# nfh-1, DNA damage checkpoint protein rad24, Neurospora crassa

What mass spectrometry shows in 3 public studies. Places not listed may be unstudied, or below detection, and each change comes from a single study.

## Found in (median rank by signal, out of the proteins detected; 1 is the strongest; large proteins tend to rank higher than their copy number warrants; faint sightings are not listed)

• mycelium; no. 240 of 3600 (1 study)
• cultured cells; no. 240 of 3200 (2 studies, 200 to 290)
• conidia; no. 310 of 3600 (1 study)